Sec23a, Protein transport protein Sec23A in Mus musculus (entries 1 to 209 of 418)

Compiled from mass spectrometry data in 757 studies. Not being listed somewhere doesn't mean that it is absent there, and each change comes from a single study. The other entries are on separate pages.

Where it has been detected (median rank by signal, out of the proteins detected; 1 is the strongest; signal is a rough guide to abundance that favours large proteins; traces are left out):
• pericytes | no. 240 of 5000 (1 study)
• calvarial osteoblasts | no. 250 of 4800 (1 study)
• lung fibroblasts | no. 310 of 7100 (1 study)
• tenocytes | no. 360 of 6200 (1 study)
• cortical astrocytes | no. 400 of 6500 (1 study)
• skin fibroblasts | no. 380 of 5400 (1 study)
• lung adenocarcinoma cells | no. 380 of 5500 (1 study)
• forepaw | no. 330 of 3500 (1 study)
• cortical neurons (Mus musculus with West Nile virus) | no. 420 of 4800 (1 study)
• periodontal ligament | no. 150 of 500 (1 study)
• lymph node fibroblastic reticular cells | no. 400 of 2800 (1 study)
• nucleus pulposus | no. 510 of 4300 (1 study)
• NSC-34 cells | no. 620 of 6300 (1 study)
• granulosa cells | no. 440 of 3200 (1 study)
• hippocampal neurons | no. 670 of 7300 (2 studies, 550 to 790)
• glomeruli | no. 780 of 9700 (1 study)
• spinal cord stem cell cultures | no. 560 of 4900 (1 study)
• liver sinusoidal endothelial cells | no. 640 of 6500 (1 study)
• ovary | no. 670 of 6900 (2 studies, 410 to 940)
• cancer-associated fibroblasts | no. 620 of 5500 (1 study)
• dorsal root ganglion | no. 750 of 7900 (3 studies, 620 to 1300)
• cardiac endothelial cells | no. 390 of 2100 (1 study)
• liver endothelial cells | no. 540 of 4100 (1 study)
• TtT/GF cells | no. 380 of 2000 (1 study)
• cortical thymic epithelial cells | no. 480 of 2900 (1 study)
• fibroblasts | no. 700 of 6400 (2 studies, 310 to 1100)
• NCU10K cells | no. 540 of 3600 (1 study)
• mini-oocytes | no. 720 of 6000 (1 study)
• embryo head | no. 800 of 7400 (1 study)
• diaphragm | no. 720 of 6100 (1 study)
• back skin | no. 560 of 3600 (1 study)
• intestine | no. 730 of 6000 (4 studies, 450 to 1100)
• subcutaneous adipose tissue | no. 740 of 6200 (2 studies, 320 to 1200)
• podocytes | no. 700 of 5500 (2 studies, 480 to 920)
• liver | no. 640 of 4500 (94 studies, middle half 490 to 760)
• MII oocytes | no. 590 of 3800 (4 studies, 380 to 980)
• thoracic aorta | no. 640 of 4400 (2 studies, 400 to 880)
• cardiac outflow tract | no. 770 of 6200 (1 study)
• dentate gyrus granule cell layer | no. 600 of 3700 (1 study)
• aortic root | no. 490 of 2400 (1 study)
• late 2-cell embryo | no. 760 of 5200 (2 studies, 400 to 1100)
• late 1-cell embryo | no. 770 of 5200 (2 studies, 430 to 1100)
• forebrain excitatory neurons | no. 740 of 4700 (1 study)
• hippocampal CA pyramidal cell layer | no. 680 of 3800 (1 study)
• B16-F10 cells | no. 950 of 7400 (1 study)
• ear dermis | no. 490 of 2000 (1 study)
• back skin dermis | no. 490 of 1900 (1 study)
• germinal vesicle oocytes | no. 690 of 3800 (2 studies, 350 to 1000)
• small intestine | no. 810 of 5200 (3 studies, 450 to 1200)
• neocortex | no. 820 of 5100 (1 study)
• thalamus | no. 1100 of 8800 (1 study)
• hepatocytes | no. 840 of 5300 (4 studies, 530 to 1500)
• pancreatic islets | no. 880 of 5700 (6 studies, 560 to 1200)
• bEnd.3 cells | no. 850 of 5300 (2 studies, 800 to 910)
• ileum | no. 700 of 3600 (2 studies, 690 to 710)
• right atrium | no. 880 of 5500 (2 studies, 860 to 890)
• left atrium | no. 870 of 5300 (2 studies, 800 to 940)
• cecum | no. 800 of 4200 (1 study)
• visceral adipose tissue | no. 980 of 6300 (2 studies, 340 to 1600)
• fetal liver HSPCs | no. 760 of 3800 (1 study)
• cortical cultures (Mus musculus with Human alphaherpesvirus 1) | no. 800 of 4100 (1 study)
• oocytes | no. 670 of 2800 (6 studies, 320 to 950)
• muscle stem cells | no. 970 of 5900 (2 studies, 880 to 1100)
• round spermatids | no. 990 of 6100 (2 studies, 740 to 1200)
• aortic arch | no. 560 of 1900 (2 studies, 300 to 820)
• distal colon | no. 1000 of 6000 (1 study)
• proximal colon | no. 1000 of 5900 (1 study)
• reprogrammed hepatocytes | no. 800 of 3800 (1 study)
• embryonic fibroblasts | no. 920 of 5000 (25 studies, middle half 710 to 1100)
• neural retina | no. 1000 of 6200 (2 studies, 820 to 1300)
• stomach | no. 1200 of 7700 (3 studies, 850 to 1600)
• cortico-hippocampal neurons | no. 810 of 3800 (1 study)
• spermatocytes | no. 1100 of 7000 (1 study)
• cortical neurons | no. 920 of 4900 (9 studies, middle half 890 to 1300)
• Th2 cells | no. 1100 of 7200 (2 studies, 1100 to 1200)
• 8-cell embryo | no. 660 of 2400 (3 studies, 440 to 960)
• jejunum | no. 910 of 4500 (4 studies, 420 to 2400)
• tibialis anterior muscle | no. 600 of 2000 (3 studies, 160 to 860)
• 3T3-L1 adipocytes | no. 740 of 3000 (1 study)
• C2C12 myoblasts | no. 560 of 1700 (1 study)
• iKras PDAC cells | no. 970 of 5100 (1 study)
• midbrain | no. 970 of 5100 (1 study)
• cortical cultures | no. 910 of 4200 (1 study)
• cardiomyocytes | no. 1000 of 5500 (3 studies, 780 to 1600)
• primary myoblasts | no. 1000 of 5000 (2 studies, 870 to 1100)
• CLU177 cells | no. 910 of 4100 (1 study)
• embryonic cerebral cortex | no. 1100 of 6200 (2 studies, 1100 to 1200)
• full-grown oocytes | no. 820 of 3200 (2 studies, 690 to 940)
• NIH-3T3 cells | no. 1000 of 4900 (7 studies, 590 to 1600)
• middle cerebral artery | no. 480 of 1100 (1 study)
• primary neurons | no. 1400 of 9200 (1 study)
• small cell lung cancer cells | no. 1100 of 5700 (1 study)
• C2C12 cells | no. 1100 of 6100 (2 studies, 1100 to 1200)
• cornea | no. 490 of 1100 (1 study)
• C2C12 myotubes | no. 900 of 3700 (4 studies, 790 to 930)
• brain endothelial cells | no. 980 of 4300 (5 studies, 400 to 1000)
• N9 microglia | no. 1200 of 6300 (1 study)
• small intestine epithelium | no. 980 of 4200 (2 studies, 890 to 1100)
• cerebral cortex | no. 1000 of 4800 (14 studies, middle half 950 to 1400)
• CGR8 cells | no. 1200 of 6000 (1 study)
• LLC cells | no. 1200 of 5500 (1 study)
• paw skin | no. 1300 of 6900 (2 studies, 1200 to 1400)
• spinal cord neural stem cells | no. 1200 of 5400 (1 study)
• sciatic nerve | no. 1200 of 5500 (6 studies, 280 to 2100)
• lens | no. 880 of 3100 (2 studies, 760 to 1000)
• testis | no. 1200 of 5500 (8 studies, middle half 1000 to 1200)
• aorta | no. 950 of 3600 (5 studies, 500 to 1400)
• tail tendon | no. 770 of 2300 (1 study)
• anterior presomitic mesoderm | no. 1400 of 7500 (1 study)
• posterior presomitic mesoderm | no. 1400 of 7400 (1 study)
• cerebellum | no. 1200 of 5500 (9 studies, middle half 1000 to 1600)
• Neuro-2a cells | no. 1300 of 6900 (3 studies, 1100 to 2100)
• primary hepatocytes | no. 1100 of 4900 (2 studies, 820 to 1400)
• superior mesenteric artery | no. 800 of 2400 (1 study)
• brown adipose tissue | no. 1100 of 4300 (9 studies, middle half 830 to 1800)
• MH22a cells | no. 1300 of 6300 (1 study)
• intestinal epithelial cells | no. 1400 of 7300 (1 study)
• somites | no. 1400 of 7500 (1 study)
• mesangial cells | no. 970 of 3500 (1 study)
• gonadal adipose tissue | no. 1300 of 6400 (1 study)
• 1-cell embryo | no. 830 of 2500 (1 study)
• corpus callosum | no. 1200 of 5100 (2 studies, 1100 to 1400)
• KPK cells | no. 1000 of 3700 (1 study)
• preosteoclasts | no. 1300 of 5600 (1 study)
• embryo | no. 1200 of 5400 (2 studies, 830 to 1700)
• KP-1 cells | no. 1000 of 3600 (1 study)
• kidney | no. 1200 of 5100 (24 studies, middle half 1000 to 1500)
• peripheral nerve | no. 930 of 2900 (1 study)
• striatum | no. 1300 of 5700 (7 studies, 990 to 2500)
• large intestine | no. 1500 of 7300 (1 study)
• neural progenitor cells | no. 1200 of 4600 (2 studies, 380 to 2000)
• Paneth cells (Mus musculus with Salmonella enterica) | no. 1200 of 4600 (1 study)
• blood myeloid cells | no. 1300 of 6000 (1 study)
• pulmonary artery smooth muscle cells | no. 820 of 2200 (1 study)
• bone marrow inflammatory monocytes | no. 1400 of 6700 (1 study)
• heart left ventricle | no. 1100 of 4200 (5 studies, 840 to 1400)
• subcutaneous white adipose tissue | no. 1400 of 6100 (3 studies, 920 to 1400)
• pancreas | no. 1500 of 7000 (3 studies, 700 to 1500)
• alveolar type 2 cells | no. 1100 of 3700 (1 study)
• muscle | no. 1100 of 3500 (2 studies, 910 to 1200)
• gastric epithelial cells | no. 1200 of 4400 (1 study)
• colon | no. 1100 of 3400 (11 studies, middle half 860 to 1200)
• activated CD4+ T cells | no. 1200 of 4600 (2 studies, 1200 to 1300)
• epididymal white adipose tissue | no. 1200 of 4800 (5 studies, 490 to 1400)
• blastocyst | no. 1200 of 4300 (4 studies, 550 to 1400)
• Paneth cells | no. 1200 of 4600 (1 study)
• hippocampus | no. 1200 of 4300 (41 studies, middle half 1000 to 1400)
• GT1-7 cells | no. 1100 of 3700 (1 study)
• brain | no. 1200 of 4400 (44 studies, middle half 880 to 1500)
• nucleus accumbens | no. 1100 of 3400 (2 studies, 890 to 1200)
• lens fiber cells | no. 880 of 2300 (1 study)
• glomerular endothelial cells | no. 1200 of 4000 (1 study)
• forebrain | no. 1600 of 7600 (1 study)
• neural stem cells | no. 1100 of 3600 (4 studies, 700 to 2000)
• morula | no. 920 of 2400 (4 studies, 540 to 1600)
• small mesenteric artery | no. 610 of 1100 (1 study)
• prefrontal cortex | no. 1400 of 5600 (4 studies, 1200 to 1500)
• blood plasma | no. 710 of 1400 (2 studies, 100 to 1300)
• brainstem | no. 1300 of 5000 (2 studies, 910 to 1700)
• 4-cell embryo | no. 780 of 1700 (4 studies, 410 to 1000)
• oocytes and preimplantation embryos | no. 970 of 2600 (1 study)
• right ventricle | no. 1300 of 4800 (4 studies, 1100 to 1500)
• LM3 cells | no. 1500 of 5800 (1 study)
• MPC3 cells | no. 970 of 2500 (1 study)
• retina | no. 1200 of 3800 (12 studies, middle half 980 to 1300)
• B16 cells | no. 1500 of 5600 (1 study)
• pancreatic cancer organoids | no. 1400 of 5100 (1 study)
• gastruloids | no. 1400 of 5000 (1 study)
• tendon | no. 1100 of 3000 (2 studies, 700 to 1400)
• intestinal organoids | no. 1300 of 4600 (3 studies, 1000 to 1600)
• MutuDC cells | no. 1600 of 6400 (1 study)
• hypothalamus | no. 1400 of 5000 (6 studies, 1200 to 1700)
• colon epithelial cells | no. 1400 of 4700 (5 studies, 920 to 2200)
• thymus | no. 1800 of 7800 (3 studies, 1300 to 1800)
• cochlea | no. 720 of 1300 (1 study)
• colon (Mus musculus with Citrobacter rodentium) | no. 1400 of 4700 (1 study)
• head | no. 1500 of 5800 (1 study)
• muscle satellite cells | no. 1000 of 2700 (1 study)
• extensor digitorum longus muscle | no. 1200 of 3400 (2 studies, 810 to 1500)
• CT26 cells | no. 940 of 2100 (1 study)
• heart infarct border zone | no. 1100 of 2900 (1 study)
• lung tumor | no. 1400 of 5000 (2 studies, 830 to 2100)
• mIMCD-3 cells | no. 1500 of 5100 (2 studies, 1300 to 1600)
• pancreatic epithelial cells | no. 1500 of 5400 (1 study)
• lung | no. 1500 of 5700 (19 studies, middle half 1000 to 1700)
• left ventricle | no. 1400 of 4700 (6 studies, 1200 to 1600)
• gonadal white adipocytes | no. 1800 of 7600 (1 study)
• olfactory bulb | no. 1200 of 3600 (3 studies, 610 to 1400)
• peritoneal mast cells | no. 1400 of 4700 (1 study)
• cultured hippocampal neurons | no. 1400 of 4400 (1 study)
• spinal cord macrophages | no. 1900 of 8400 (1 study)
• spinal cord | no. 1200 of 3400 (4 studies, 1000 to 1800)
• soleus muscle | no. 1400 of 4500 (6 studies, 910 to 1800)
• sperm | no. 1400 of 4600 (2 studies, 1200 to 1600)
• 2-cell embryo | no. 900 of 1800 (2 studies, 780 to 1000)
• flexor digitorum brevis muscle | no. 860 of 1700 (1 study)
• microglia | no. 1700 of 6100 (8 studies, middle half 1300 to 1800)
• B cells | no. 1700 of 6800 (2 studies, 1700 to 1800)
• kidney glomerulus | no. 2000 of 8800 (1 study)
• quadriceps muscle | no. 1400 of 4200 (2 studies, 1000 to 1700)
• heart | no. 1300 of 3900 (29 studies, middle half 970 to 1700)
• peritoneal macrophages | no. 1800 of 6800 (1 study)
• cytotoxic T cells | no. 1700 of 6600 (5 studies, 800 to 2500)
• spleen | no. 1700 of 6300 (12 studies, middle half 1500 to 1900)
• prostate | no. 1200 of 3100 (2 studies)
• skin | no. 1100 of 2600 (4 studies, 630 to 1500)
• lung neutrophils | no. 1400 of 4000 (2 studies, 1300 to 1500)
• neuroblastoma tumor | no. 2000 of 8200 (2 studies, 1300 to 2700)
• skeletal muscle | no. 1300 of 3600 (13 studies, middle half 1200 to 1600)